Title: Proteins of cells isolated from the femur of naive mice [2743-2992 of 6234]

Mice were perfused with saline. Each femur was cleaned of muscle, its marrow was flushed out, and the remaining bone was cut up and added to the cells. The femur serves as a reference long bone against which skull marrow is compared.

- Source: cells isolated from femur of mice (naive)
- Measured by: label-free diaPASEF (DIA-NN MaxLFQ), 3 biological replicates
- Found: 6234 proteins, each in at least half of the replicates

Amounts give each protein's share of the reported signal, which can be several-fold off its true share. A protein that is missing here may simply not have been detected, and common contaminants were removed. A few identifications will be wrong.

2743. Intercellular adhesion molecule 1 (Icam1) [P13597]  45 ppm
2744. Collagen alpha-1(VI) chain (Col6a1) [Q04857]  45 ppm
2745. Kinesin-like protein KIF11 (Kif11) [Q6P9P6]  45 ppm
2746. Outer dense fiber protein 2 (Odf2) [A3KGV1]  45 ppm
2747. Sorting and assembly machinery component 50 homolog (Samm50) [Q8BGH2]  45 ppm
2748. 18S rRNA (guanine-N(7))-methyltransferase (Bud23) [Q9CY21]  45 ppm
2749. Prostaglandin G/H synthase 1 (Ptgs1) [P22437]  45 ppm
2750. Prefoldin subunit 4 (Pfdn4) [Q3UWL8]  45 ppm
2751. Cyclin-dependent kinase 9 (Cdk9) [Q99J95]  45 ppm
2752. La-related protein 7 (Larp7) [Q05CL8]  45 ppm
2753. PSME3-interacting protein (Psme3ip1) [Q91WE2]  45 ppm
2754. Protein arginine N-methyltransferase 1 (Prmt1) [Q9JIF0]  45 ppm
2755. Cell growth-regulating nucleolar protein (Lyar) [Q08288]  45 ppm
2756. Striatin-3 (Strn3) [Q9ERG2]  45 ppm
2757. Tyrosine-protein phosphatase non-receptor type 18 (Ptpn18) [Q61152]  45 ppm
2758. Integral membrane protein 2B (Itm2b) [O89051]  45 ppm
2759. AFG1-like ATPase (Afg1l) [Q3V384]  45 ppm, seen in 2 of 3
2760. E3 ubiquitin-protein ligase MIB2 (Mib2) [Q8R516]  45 ppm
2761. Golgin subfamily A member 2 (Golga2) [Q921M4]  45 ppm
2762. Ribonuclease H2 subunit B (Rnaseh2b) [Q80ZV0]  45 ppm
2763. Phosphatidylinositol-glycan-specific phospholipase D (Gpld1) [O70362]  45 ppm
2764. Zinc finger protein 512 (Znf512) [Q69Z99]  45 ppm
2765. 3-phosphoinositide-dependent protein kinase 1 (Pdpk1) [Q9Z2A0]  45 ppm
2766. Set1/Ash2 histone methyltransferase complex subunit ASH2 (Ash2l) [Q91X20]  45 ppm
2767. Bone marrow stromal antigen 2 (Bst2) [Q8R2Q8]  45 ppm
2768. Acylglycerol kinase, mitochondrial (Agk) [Q9ESW4]  45 ppm
2769. Surfeit locus protein 6 (Surf6) [P70279]  45 ppm
2770. RNA-binding protein FXR1 (Fxr1) [Q61584]  45 ppm
2771. TBC1 domain family member 10B (Tbc1d10b) [Q8BHL3]  45 ppm
2772. E3 ubiquitin-protein ligase TRIM32 (Trim32) [Q8CH72]  45 ppm
2773. Aldehyde dehydrogenase X, mitochondrial (Aldh1b1) [Q9CZS1]  45 ppm
2774. Interferon regulatory factor 3 (Irf3) [P70671]  45 ppm
2775. Solute carrier family 66 member 2 (Slc66a2) [Q80XM9]  45 ppm
2776. Protein kinase C beta type (Prkcb) [P68404]  45 ppm
2777. AN1-type zinc finger protein 2B (Zfand2b) [Q91X58]  44 ppm
2778. DnaJ homolog subfamily B member 6 (Dnajb6) [O54946]  44 ppm
2779. Cysteine desulfurase (Nfs1) [Q9Z1J3]  44 ppm
2780. Rho guanine nucleotide exchange factor 18 (Arhgef18) [Q6P9R4]  44 ppm
2781. Pyridoxal-dependent decarboxylase domain-containing protein 1 (Pdxdc1) [Q99K01]  44 ppm
2782. NAD-dependent protein deacetylase sirtuin-2 (Sirt2) [Q8VDQ8]  44 ppm
2783. Intercellular adhesion molecule 2 (Icam2) [P35330]  44 ppm
2784. [Pyruvate dehydrogenase (acetyl-transferring)] kinase isozyme 3, mitochondrial (Pdk3) [Q922H2]  44 ppm
2785. Abscission/NoCut checkpoint regulator (Zfyve19) [Q9DAZ9]  44 ppm
2786. Treslin (Ticrr) [Q8BQ33]  44 ppm
2787. Protein bicaudal D homolog 2 (Bicd2) [Q921C5]  44 ppm
2788. ATPase WRNIP1 (Wrnip1) [Q91XU0]  44 ppm
2789. Multimerin-1 (Mmrn1) [B2RPV6]  44 ppm
2790. DNA repair protein SWI5 homolog (Swi5) [Q8K3D3]  44 ppm
2791. Cell surface hyaluronidase (Cemip2) [Q5FWI3]  44 ppm
2792. Protein transport protein Sec23B (Sec23b) [Q9D662]  44 ppm
2793. Diphosphoinositol polyphosphate phosphohydrolase 1 (Nudt3) [Q9JI46]  44 ppm
2794. Lymphocyte-specific helicase (Hells) [Q60848]  44 ppm
2795. Proteasome subunit beta type-9 (Psmb9) [P28076]  44 ppm
2796. N-acetylgalactosamine kinase (Galk2) [Q68FH4]  44 ppm
2797. KICSTOR subunit 2 (Kics2) [Q6P1I3]  44 ppm, seen in 2 of 3
2798. 5-hydroxymethyl-dUMP N-hydrolase (Dnph1) [Q80VJ3]  44 ppm
2799. 5'-AMP-activated protein kinase subunit beta-1 (Prkab1) [Q9R078]  44 ppm
2800. Disintegrin and metalloproteinase domain-containing protein 17 (Adam17) [Q9Z0F8]  44 ppm
2801. Neurobeachin-like protein 2 (Nbeal2) [Q6ZQA0]  44 ppm
2802. Phospholipase A and acyltransferase 3 (Plaat3) [Q8R3U1]  44 ppm
2803. UAP56-interacting factor (Fyttd1) [Q91Z49]  44 ppm
2804. Signal recognition particle 14 kDa protein (Srp14) [P16254]  44 ppm
2805. Mitochondrial import receptor subunit TOM5 homolog (Tomm5) [B1AXP6]  44 ppm
2806. Protein arginine N-methyltransferase 5 (Prmt5) [Q8CIG8]  44 ppm
2807. MAGUK p55 subfamily member 3 (Mpp3) [O88910]  44 ppm
2808. Bromodomain adjacent to zinc finger domain protein 1A (Baz1a) [O88379]  44 ppm
2809. Golgi autoantigen, golgin subfamily b, macrogolgin 1 (Golgb1) [E9PVZ8]  44 ppm
2810. Collagen alpha-2(XI) chain (Col11a2) [Q64739]  44 ppm
2811. Chromatin modification-related protein MEAF6 (Meaf6) [Q2VPQ9]  44 ppm
2812. Sushi domain-containing protein 2 (Susd2) [Q9DBX3]  44 ppm
2813. LanC-like protein 2 (Lancl2) [Q9JJK2]  44 ppm
2814. B-cell lymphoma/leukemia 10 (Bcl10) [Q9Z0H7]  44 ppm
2815. COP9 signalosome complex subunit 5 (Cops5) [O35864]  44 ppm
2816. Syntaxin-5 (Stx5) [Q8K1E0]  44 ppm
2817. Hsp70-binding protein 1 (Hspbp1) [Q99P31]  44 ppm
2818. SWI/SNF-related matrix-associated actin-dependent regulator of chromatin subfamily D member 2 (Smarcd2) [Q99JR8]  44 ppm
2819. Tensin-1 (Tns1) [E9Q0S6]  44 ppm
2820. Amphoterin-induced protein 1 (Amigo1) [Q80ZD8]  44 ppm
2821. ATP-dependent RNA helicase DDX24 (Ddx24) [Q9ESV0]  44 ppm
2822. Putative E3 ubiquitin-protein ligase UBR7 (Ubr7) [Q8BU04]  44 ppm
2823. Ganglioside-induced differentiation-associated protein 1 (Gdap1) [O88741]  44 ppm
2824. GDH/6PGL endoplasmic bifunctional protein (H6pd) [Q8CFX1]  43 ppm
2825. Serine/threonine-protein kinase D2 (Prkd2) [Q8BZ03]  43 ppm
2826. Integrator complex subunit 1 (Ints1) [Q6P4S8]  43 ppm
2827. Ras-related protein Rab-31 (Rab31) [Q921E2]  43 ppm
2828. Exocyst complex component 5 (Exoc5) [Q3TPX4]  43 ppm
2829. IST1 homolog (Ist1) [Q9CX00]  43 ppm
2830. SR-related CTD-associated factor 11 (Scaf11) [E9PZM7]  43 ppm
2831. E3 ubiquitin-protein ligase PPP1R11 (Ppp1r11) [Q8K1L5]  43 ppm
2832. RNA-binding motif protein 6 (Rbm6) [S4R1W5]  43 ppm
2833. Small ribosomal subunit protein eS24 (Rps24) [P62849]  43 ppm
2834. 6-phosphofructo-2-kinase/fructose-2,6-bisphosphatase 4 (Pfkfb4) [Q6DTY7]  43 ppm
2835. STING ER exit protein (Steep1) [Q8VDP2]  43 ppm
2836. Vacuolar fusion protein CCZ1 homolog (Ccz1) [Q8C1Y8]  43 ppm
2837. Transmembrane 9 superfamily member 2 (Tm9sf2) [P58021]  43 ppm
2838. Unconventional myosin-IXb (Myo9b) [Q9QY06]  43 ppm
2839. Dolichyl-diphosphooligosaccharide--protein glycosyltransferase subunit MAGT1 (Magt1) [Q9CQY5]  43 ppm
2840. Armadillo repeat-containing protein 1 (Armc1) [Q9D7A8]  43 ppm
2841. Rho GTPase-activating protein 15 (Arhgap15) [Q811M1]  43 ppm
2842. Rho guanine nucleotide exchange factor 7 (Arhgef7) [Q9ES28]  43 ppm
2843. Nuclear RNA export factor 1 (Nxf1) [Q99JX7]  43 ppm
2844. Argininosuccinate lyase (Asl) [Q91YI0]  43 ppm
2845. Alpha-1-antitrypsin 1-4 (Serpina1d) [Q00897]  43 ppm
2846. ER membrane protein complex subunit 1 (Emc1) [Q8C7X2]  43 ppm
2847. ATP-dependent (S)-NAD(P)H-hydrate dehydratase (Naxd) [Q9CZ42]  43 ppm
2848. Ras-related GTP-binding protein D (Rragd/Rragc) [Q7TT45]  43 ppm
2849. Small ribosomal subunit protein mS23 (Mrps23) [Q8VE22]  43 ppm
2850. NudC domain-containing protein 2 (Nudcd2) [Q9CQ48]  43 ppm
2851. Cell division cycle-associated protein 3 (Cdca3) [Q99M54]  43 ppm
2852. Centromere protein P (Cenpp) [Q9CZ92]  43 ppm, seen in 2 of 3
2853. Large neutral amino acids transporter small subunit 3 (Slc43a1) [Q8BSM7]  43 ppm
2854. Zinc finger protein 638 (Znf638) [Q61464]  43 ppm
2855. RAC-alpha serine/threonine-protein kinase (Akt1) [P31750]  43 ppm
2856. ArhGAP9 (Arhgap9) [Q1HDU4]  43 ppm
2857. Plasma membrane calcium-transporting ATPase 4 (Atp2b4) [Q6Q477]  43 ppm
2858. Nuclear receptor-binding protein (Nrbp1) [Q99J45]  43 ppm
2859. DnaJ homolog subfamily B member 2 (Dnajb2) [Q9QYI5]  43 ppm
2860. Ankyrin repeat and IBR domain-containing protein 1 (Ankib1) [Q6ZPS6]  43 ppm
2861. Protein canopy homolog 3 (Cnpy3) [Q9DAU1]  43 ppm
2862. Signal peptide peptidase (Hm13) [Q9D8V0]  43 ppm
2863. Retrotransposon Gag-like protein 5 (Rtl5) [Q5DTT4]  43 ppm
2864. H-2 class II histocompatibility antigen, A-U beta chain (P06344)  43 ppm
2865. EMILIN-1 (Emilin1) [Q99K41]  43 ppm
2866. Splicing factor C9orf78 homolog (Q3TQI7)  43 ppm
2867. MAP kinase-activating death domain protein (Madd) [Q80U28]  43 ppm
2868. N-acetylglucosamine-1-phosphodiester alpha-N-acetylglucosaminidase (Nagpa) [Q8BJ48]  43 ppm
2869. GEM-interacting protein (Gmip) [Q6PGG2]  43 ppm
2870. Large ribosomal subunit protein mL62 (Mrpl58) [Q8R035]  43 ppm
2871. EARP and GARP complex-interacting protein 1 (Eipr1) [Q8K0G5]  43 ppm
2872. Kinesin-like protein KIF1B (Kif1b) [Q60575]  43 ppm, seen in 2 of 3
2873. Gamma-butyrobetaine dioxygenase (Bbox1) [Q924Y0]  43 ppm
2874. Spastin (Spast) [Q9QYY8]  43 ppm
2875. IQ motif and SEC7 domain-containing protein 1 (Iqsec1) [Q8R0S2]  43 ppm
2876. RWD domain-containing protein 1 (Rwdd1) [Q9CQK7]  43 ppm
2877. OTU domain-containing protein 4 (Otud4) [B2RRE7]  42 ppm
2878. Kinectin (Ktn1) [Q61595]  42 ppm
2879. Oxidation resistance protein 1 (Oxr1) [Q4KMM3]  42 ppm
2880. Leucine carboxyl methyltransferase 1 (Lcmt1) [A0A0U1RNF2]  42 ppm
2881. Succinate dehydrogenase cytochrome b560 subunit, mitochondrial (Sdhc) [Q9CZB0]  42 ppm
2882. Beta-mannosidase (Manba) [Q8K2I4]  42 ppm
2883. U8 snoRNA-decapping enzyme (Nudt16) [Q6P3D0]  42 ppm
2884. Transmembrane anterior posterior transformation protein 1 (Tapt1) [Q4VBD2]  42 ppm
2885. Integrator complex subunit 3 (Ints3) [Q7TPD0]  42 ppm
2886. Complexin-3 (Cplx3) [Q8R1B5]  42 ppm, seen in 2 of 3
2887. Vesicle-associated membrane protein 7 (Vamp7) [P70280]  42 ppm
2888. Septin-1 (Septin1) [P42209]  42 ppm
2889. Plasma membrane calcium-transporting ATPase 1 (Atp2b1) [G5E829]  42 ppm
2890. Coatomer subunit gamma-1 (Copg1) [Q9QZE5]  42 ppm
2891. Monocarboxylate transporter 2 (Slc16a7) [O70451]  42 ppm
2892. Aldehyde dehydrogenase family 16 member A1 (Aldh16a1) [Q571I9]  42 ppm
2893. tRNA (guanine(6)-N(2))-methyltransferase THUMP3 (Thumpd3) [P97770]  42 ppm
2894. NudC domain-containing protein 1 (Nudcd1) [Q6PIP5]  42 ppm
2895. Importin subunit alpha-3 (Kpna4) [O35343]  42 ppm
2896. Protein transport protein Sec16A (Sec16a) [E9QAT4]  42 ppm
2897. Endoribonuclease LACTB2 (Lactb2) [Q99KR3]  42 ppm
2898. Phosphofurin acidic cluster sorting protein 1 (Pacs1) [Q8K212]  42 ppm
2899. Wings apart-like protein homolog (Wapl) [Q65Z40]  42 ppm
2900. Anoctamin-3 (Ano3) [A2AHL1]  42 ppm, seen in 2 of 3
2901. Broad substrate specificity ATP-binding cassette transporter ABCG2 (Abcg2) [Q7TMS5]  42 ppm
2902. Leukocyte antigen CD37 (Cd37) [Q61470]  42 ppm
2903. Midasin (Mdn1) [A2ANY6]  42 ppm
2904. 182 kDa tankyrase-1-binding protein (Tnks1bp1) [P58871]  42 ppm
2905. Contactin-6 (Cntn6) [Q9JMB8]  42 ppm
2906. Zinc finger matrin-type protein 2 (Zmat2) [Q9CPW7]  42 ppm
2907. Inorganic pyrophosphatase 2, mitochondrial (Ppa2) [Q91VM9]  42 ppm
2908. Glycine amidinotransferase, mitochondrial (Gatm) [Q9D964]  42 ppm
2909. Charged multivesicular body protein 7 (Chmp7) [Q8R1T1]  42 ppm
2910. FRY-like transcription coactivator (Fryl) [F8VQ05]  42 ppm
2911. ATP-dependent Clp protease proteolytic subunit, mitochondrial (Clpp) [O88696]  42 ppm
2912. Tumor susceptibility gene 101 protein (Tsg101) [Q61187]  42 ppm
2913. REST corepressor 1 (Rcor1) [Q8CFE3]  42 ppm
2914. Nck-associated protein 1-like (Nckap1l) [Q8K1X4]  42 ppm
2915. Thrombospondin type-1 domain-containing protein 1 (Thsd1) [Q9JM61]  42 ppm
2916. Protein strawberry notch homolog 2 (Sbno2) [Q7TNB8]  42 ppm
2917. Unconventional myosin-Ic (Myo1c) [Q9WTI7]  42 ppm
2918. Protein NipSnap homolog 2 (Nipsnap2) [O55126]  42 ppm
2919. Adapter molecule crk (Crk) [Q64010]  42 ppm
2920. Protein THEMIS2 (Themis2) [Q91YX0]  41 ppm
2921. fMet-Leu-Phe receptor (Fpr1) [P33766]  41 ppm
2922. AP2-associated protein kinase 1 (Aak1) [Q3UHJ0]  41 ppm
2923. AMP deaminase 3 (Ampd3) [O08739]  41 ppm
2924. Pre-B-cell leukemia transcription factor-interacting protein 1 (Pbxip1) [Q3TVI8]  41 ppm
2925. Endonuclease domain-containing 1 protein (Endod1) [Q8C522]  41 ppm
2926. Cell migration-inducing and hyaluronan-binding protein (Cemip) [Q8BI06]  41 ppm
2927. Small ubiquitin-related modifier 2 (Sumo2) [P61957]  41 ppm
2928. Protein CIP2A (Cip2a) [Q8BWY9]  41 ppm
2929. Lipoamide acyltransferase component of branched-chain alpha-keto acid dehydrogenase complex, mitochondrial (Dbt) [P53395]  41 ppm
2930. Cullin-3 (Cul3) [Q9JLV5]  41 ppm
2931. TRAF-interacting protein with FHA domain-containing protein A (Tifa) [Q793I8]  41 ppm
2932. Nuclear cap-binding protein subunit 3 (Ncbp3) [Q8BZR9]  41 ppm
2933. Reticulocalbin-2 (Rcn2) [Q8BP92]  41 ppm
2934. Ankyrin-2 (Ank2) [Q8C8R3]  41 ppm, seen in 2 of 3
2935. Zinc finger, MYND-type-containing 8 (Zmynd8) [A2A484]  41 ppm
2936. Small ribosomal subunit protein mS22 (Mrps22) [Q9CXW2]  41 ppm
2937. ATP-binding cassette sub-family F member 2 (Abcf2) [Q99LE6]  41 ppm
2938. mRNA (2'-O-methyladenosine-N(6)-)-methyltransferase (Pcif1) [P59114]  41 ppm
2939. DNA polymerase alpha catalytic subunit (Pola1) [P33609]  41 ppm
2940. Fc receptor-like A (Fcrla) [Q920A9]  41 ppm
2941. Pyridoxal kinase (Pdxk) [Q8K183]  41 ppm
2942. Erythroid membrane-associated protein (Ermap) [Q9JLN5]  41 ppm
2943. Erythroid transcription factor (Gata1) [P17679]  41 ppm
2944. Polyribonucleotide nucleotidyltransferase 1, mitochondrial (Pnpt1) [Q8K1R3]  41 ppm
2945. BRCA2 and CDKN1A-interacting protein (Bccip) [Q9CWI3]  41 ppm
2946. Tyrosine-protein phosphatase non-receptor type 1 (Ptpn1) [P35821]  41 ppm
2947. Bromodomain-containing protein 7 (Brd7) [O88665]  41 ppm
2948. Kinetochore protein NDC80 homolog (Ndc80) [Q9D0F1]  41 ppm
2949. Vascular endothelial growth factor receptor 1 (Flt1) [P35969]  41 ppm
2950. Nuclear cap-binding protein subunit 1 (Ncbp1) [Q3UYV9]  41 ppm
2951. Plasminogen activator inhibitor 2, macrophage (Serpinb2) [P12388]  41 ppm
2952. U3 small nucleolar ribonucleoprotein protein MPP10 (Mphosph10) [Q810V0]  41 ppm
2953. Cystatin domain-containing 4 (Cstdc4) [B2RV77]  41 ppm
2954. Endophilin-B2 (Sh3glb2) [Q8R3V5]  41 ppm
2955. PCNA-associated factor (Pclaf) [Q9CQX4]  41 ppm
2956. YLP motif-containing protein 1 (Ylpm1) [Q9R0I7]  41 ppm
2957. High mobility group protein 20A (Hmg20a) [Q9DC33]  41 ppm
2958. Guanine nucleotide exchange factor for Rab-3A (Rab3il1) [Q8VDV3]  41 ppm
2959. NADPH:adrenodoxin oxidoreductase, mitochondrial (Fdxr) [Q61578]  41 ppm
2960. Semaphorin-4A (Sema4a) [Q62178]  41 ppm
2961. DNA-binding protein Ikaros (Ikzf1) [Q03267]  41 ppm
2962. DNA repair protein XRCC1 (Xrcc1) [Q60596]  41 ppm
2963. Adenosine 5'-monophosphoramidase HINT2 (Hint2) [Q9D0S9]  41 ppm
2964. Diphosphoinositol polyphosphate phosphohydrolase 2 (Nudt4) [Q8R2U6]  41 ppm
2965. Nucleolar complex protein 4 homolog (Noc4l) [Q8BHY2]  41 ppm
2966. Thymosin beta-10 (Tmsb10) [Q6ZWY8]  41 ppm
2967. Threonine--tRNA ligase 1, cytoplasmic (Tars1) [Q9D0R2]  41 ppm
2968. dCTP pyrophosphatase 1 (Dctpp1) [Q9QY93]  41 ppm
2969. Signal transducer and transcription activator 6 (Stat6) [P52633]  41 ppm
2970. Prostamide/prostaglandin F synthase (Prxl2b) [Q9DB60]  41 ppm
2971. Regulator of microtubule dynamics protein 3 (Rmdn3) [Q3UJU9]  41 ppm
2972. Cyclin-dependent kinase 6 (Cdk6) [Q64261]  41 ppm
2973. GTP-binding protein Rheb (Rheb) [Q921J2]  41 ppm
2974. Rap1 GTPase-GDP dissociation stimulator 1 (Rap1gds1) [E9Q912]  41 ppm
2975. N-acetylglucosamine-6-phosphate deacetylase (Amdhd2) [Q8JZV7]  41 ppm
2976. Sphingosine-1-phosphate lyase 1 (Sgpl1) [Q8R0X7]  41 ppm
2977. Scavenger receptor cysteine-rich type 1 protein M130 (Cd163) [Q2VLH6]  41 ppm
2978. Antigen-presenting glycoprotein CD1d1 (Cd1d1/Cd1d2) [P11609]  41 ppm
2979. Cytoplasmic aconitate hydratase (Aco1) [P28271]  40 ppm
2980. DNA-dependent protein kinase catalytic subunit (Prkdc) [P97313]  40 ppm
2981. Pumilio homolog 3 (Pum3) [Q8BKS9]  40 ppm
2982. Sorting nexin-18 (Snx18) [Q91ZR2]  40 ppm
2983. DNA ligase 3 (Lig3) [P97386]  40 ppm
2984. Ubiquitin carboxyl-terminal hydrolase isozyme L4 (Uchl4/Uchl3) [P58321]  40 ppm
2985. Ubiquitin thioesterase OTU1 (Yod1) [Q8CB27]  40 ppm
2986. Protein phosphatase 1F (Ppm1f) [Q8CGA0]  40 ppm
2987. Inter-alpha-trypsin inhibitor heavy chain H1 (Itih1) [Q61702]  40 ppm
2988. B-lymphocyte antigen CD20 (Ms4a1) [P19437]  40 ppm
2989. Ras association domain-containing protein 2 (Rassf2) [Q8BMS9]  40 ppm
2990. Dynein light chain roadblock-type 1 (Dynlrb1) [P62627]  40 ppm
2991. Protein disulfide isomerase Creld1 (Creld1) [Q91XD7]  40 ppm
2992. Cleavage stimulation factor subunit 1 (Cstf1) [Q99LC2]  40 ppm